FRK2, Fructokinase-2, Zea mays

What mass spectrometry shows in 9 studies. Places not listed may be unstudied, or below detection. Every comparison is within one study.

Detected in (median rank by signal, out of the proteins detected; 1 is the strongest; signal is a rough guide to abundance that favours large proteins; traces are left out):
  root: #16 of 1000 (4 studies, 4 to 55)
  root (Zea mays with Herbaspirillum seropedicae): #26 of 1000 (1 study)
  embryo: #91 of 1700 (1 study)
  leaf: #210 of 1400 (2 studies, 2 to 420)
  callus: #290 of 1400 (1 study)

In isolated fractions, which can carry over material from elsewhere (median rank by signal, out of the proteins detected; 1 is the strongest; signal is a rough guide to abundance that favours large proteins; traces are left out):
  leaf, depleted of abundant proteins: #66 of 2100 (1 study)
  root apoplast, apoplastic fluid: #59 of 1200 (1 study)
  root, soluble fraction: #100 of 1100 (1 study)

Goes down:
  callus induced from immature embryo (one month) vs immature embryo — callus induced in culture from immature zygotic embryos of maize Tuxpeño VS-535 vs immature zygotic embryos of maize Tuxpeño VS-535 — 2x (n=3)
  mature embryo vs immature embryo — mature zygotic embryos of maize Tuxpeño VS-535 vs immature zygotic embryos of maize Tuxpeño VS-535 — 3.1x (n=3)
  drought (10 days) vs well-watered, in inbred B73 — RuBisCO-depleted leaf extracts of maize inbred B73 — 1.8x (n=3)